Title: Arhgef16 (Rho guanine nucleotide exchange factor 16), Mus musculus [Q3U5C8]

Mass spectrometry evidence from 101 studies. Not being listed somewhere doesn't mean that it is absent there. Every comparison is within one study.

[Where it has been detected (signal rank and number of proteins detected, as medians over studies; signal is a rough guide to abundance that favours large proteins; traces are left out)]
glomeruli: rank 490 of 9700 (1 study)
gastric epithelial cells: rank 730 of 4400 (1 study)
nucleus pulposus: rank 780 of 4300 (1 study)
colon epithelial cells: rank 1000 of 6800 (3 studies, 910 to 1600)
podocytes: rank 930 of 5500 (2 studies, 430 to 1400)
kidney glomerulus: rank 1600 of 8800 (1 study)
oocytes: rank 1100 of 3600 (5 studies, 710 to 2500)
glomerulus: rank 1300 of 4200 (5 studies, 1000 to 2100)
full-grown oocytes: rank 1200 of 3800 (2 studies, 1200 to 1300)
distal colon: rank 1500 of 6000 (1 study)
ileum: rank 1600 of 6100 (1 study)
mini-oocytes: rank 1700 of 6000 (1 study)
Paneth cells: rank 1400 of 4600 (1 study)
Paneth cells (Mus musculus with Salmonella enterica): rank 1400 of 4600 (1 study)
MII oocytes: rank 1600 of 5200 (3 studies, 1400 to 1800)
late 1-cell embryo: rank 1600 of 5200 (2 studies, 1500 to 1700)
late 2-cell embryo: rank 1600 of 5200 (2 studies)
colon epithelium (Mus musculus with Citrobacter rodentium): rank 1800 of 6300 (1 study)
jejunum: rank 1800 of 6700 (2 studies)
pancreatic cancer organoids: rank 1600 of 5100 (1 study)
proximal colon: rank 1700 of 5900 (1 study)
intestinal epithelial cells: rank 2000 of 7300 (1 study)
small intestine epithelium: rank 1500 of 4200 (2 studies, 1400 to 1700)
cortical thymic epithelial cells: rank 1400 of 2900 (1 study)
colon: rank 2000 of 6100 (6 studies, 730 to 3300)
intestine: rank 2300 of 7600 (3 studies, 830 to 3400)
colonic mucus: rank 1000 of 1500 (1 study)
kidney tubules: rank 2100 of 6100 (2 studies, 2000 to 2200)
intestinal crypts: rank 1700 of 4100 (1 study)
pancreatic islets: rank 2400 of 7200 (4 studies, 1600 to 2900)
kidney: rank 2200 of 5800 (18 studies, middle half 2000 to 2600)
intestinal organoids: rank 2200 of 5300 (2 studies, 2200 to 2300)
pancreas: rank 2700 of 7400 (2 studies, 2200 to 3200)
1-cell embryo: rank 1600 of 2500 (1 study)
colon (Mus musculus with Citrobacter rodentium): rank 2200 of 4700 (1 study)
large intestine: rank 2800 of 7300 (1 study)
stomach: rank 2900 of 7700 (3 studies, 2900 to 4100)
peripheral nerve: rank 1900 of 2900 (1 study)
small intestine: rank 2700 of 6000 (2 studies, 2300 to 3200)
mIMCD3 cells: rank 2600 of 5400 (1 study)
pancreatic epithelial cells: rank 2700 of 5400 (1 study)
blastocyst: rank 2700 of 5200 (2 studies, 2400 to 3000)
cecum: rank 2400 of 4200 (1 study)
kidney medullary cells: rank 2500 of 4200 (1 study)
MIN6 cells: rank 3500 of 8300 (1 study)
brain: rank 4000 of 11000 (1 study)
small cell lung cancer cells: rank 3200 of 5700 (1 study)
lung: rank 3900 of 6800 (10 studies, middle half 3700 to 4200)
thymus: rank 4400 of 8000 (1 study)
liver: rank 4400 of 7900 (7 studies, 3600 to 5900)
pancreatic cancer cells: rank 4600 of 7100 (1 study)

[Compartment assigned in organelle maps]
cytoplasm: liver

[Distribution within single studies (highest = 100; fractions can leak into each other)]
podocytes 100
kidney 100, brain 39, liver 31
kidney 100, large intestine 97, stomach 90, small intestine 80, down to liver 23

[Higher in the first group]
mouse embryonic stem cells (E14TG2a) differentiated towards epiblast-like cells | 72 h of epiblast-like cell induction vs untreated | quantified only in 72 h (n=4)
mini-gut organoids grown from mouse Lgr5+ intestinal stem cells in Matrigel | differentiated enterocyte-like state (Wnt inhibition with IWP-2) vs crypt-like state (Wnt stimulation with CHIR99021) | 1.5-fold (n=3)
mini-gut organoids grown in Matrigel from mouse Lgr5+ intestinal stem cells | differentiated (Wnt inhibition, IWP-2) vs crypt-like (Wnt stimulation, CHIR99021) | 1.5-fold (n=3)
liver of mice fed a choline-deficient, L-amino acid-defined, high-fat diet | CGI-58 ASO vs control ASO, both on CDAHFD | 1.6-fold (n=6)
liver of male C57BL/6 mice | CCl4 vs olive oil control | 1.5-fold (n=3)
livers of adult female mice after 24 h fasting | hepatocyte Tsc1 knockout vs wild type | 1.6-fold (n=4)
livers of adult female mice after 24 h fasting | hepatocyte Tsc1 knockout with RagA GTP vs wild type | 1.6-fold (n=4)
cytoplasmic fraction of livers from 3-month-old C57BL/6 mice | hepatocyte-specific Atg7 knockout vs control | 16-fold
cytoplasmic fraction of livers from 3-month-old C57BL/6 mice | hepatocyte Atg7 knockout with p62 S351A vs control | 10-fold
cytoplasmic fraction of livers from 3-month-old C57BL/6 mice | hepatocyte Atg7 knockout with p62 T352A vs control | 7.5-fold
oocytes isolated from mouse ovaries | postnatal day 5 vs day 2 | 1.7-fold (n=6)

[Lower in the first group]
EpCAM+ colonic epithelial cells sorted from distal colon of C57BL/6 mice | CRM12 C. rodentium-attached cells (6 dpi) vs uninfected | 1.4-fold (n=3)
mouse embryonic fibroblasts and early iPSC colonies during reprogramming with Yamanaka factors | CYLD-deficient vs wild-type, day 4 of reprogramming | quantified only in WT day 4 (n=3)
mouse embryonic stem cell-derived gastruloids | 96 h vs 0 h | quantified only in 0 h (n=3)
mouse embryonic stem cell-derived gastruloids | 120 h vs 0 h | quantified only in 0 h (n=3)
kidney of adult mice | unilateral ureteral obstruction vs sham operation | 1.7-fold (n=5)
liver of C57BL/6J mice | 4 weeks vs 1 week of age | 2-fold (n=10)
liver of mice | liver-specific Lonp1 knockout vs wild type | 2-fold (n=3)
oocyte-like cells (mini-oocytes) induced in culture from mouse embryonic stem cells vs fully grown oocytes collected from ovaries of mice | 8F mini-oocytes (day 21) vs in vivo fully grown oocytes | 1.5-fold (n=3)
primary hepatocytes isolated from liver of adult male C57BL/6NTac mice and 2D-cultured vs liver of adult male C57BL/6NTac mice | 24 h 2D culture of primary hepatocytes vs whole liver | quantified only in Liver (n=8)

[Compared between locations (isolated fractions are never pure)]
Mus musculus | cTECs vs mTECs | 1.4-fold higher (n=3)
Mus musculus | kidney vs brain | 3.7-fold higher (n=2)
Mus musculus | kidney vs brain | 2.5-fold higher (n=2)
Mus musculus nuclear extract | kidney vs liver, ZT4 | 5-fold higher (n=3)
Mus musculus nuclear extract | kidney vs liver, ZT7 | 5.4-fold higher (n=3)
Mus musculus nuclear extract | kidney vs liver, ZT10 | 5.6-fold higher (n=3)
Mus musculus | podocytes vs endothelial cells | quantified only in podocyte (n=5)

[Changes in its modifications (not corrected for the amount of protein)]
S231 phosphorylation (UID82355): mouse IB10 embryonic stem cells | 0.1 Gy X-rays vs unirradiated, 0.5 h after irradiation | 1.5-fold higher (n=6)
S234 phosphorylation (UID82356): mouse IB10 embryonic stem cells | 0.1 Gy X-rays vs unirradiated, 0.5 h after irradiation | 1.6-fold higher (n=6)
S234 phosphorylation (Q3U5C8): liver of mice | long-acting glucagon analogue vs vehicle, chow diet | 3.5-fold lower (n=4)
S6 phosphorylation (Q3U5C8): mouse embryonic stem cells (E14TG2a) differentiated towards epiblast-like cells | 72 h of epiblast-like cell induction vs untreated | quantified only in 72 h (n=4)
S9 phosphorylation (Q3U5C8): mouse embryonic stem cells (E14TG2a) differentiated towards epiblast-like cells | 72 h of epiblast-like cell induction vs untreated | quantified only in 72 h (n=4)
T230 phosphorylation (UID130138): mouse IB10 embryonic stem cells | 0.1 Gy X-rays vs unirradiated, 0.5 h after irradiation | 1.6-fold higher (n=6)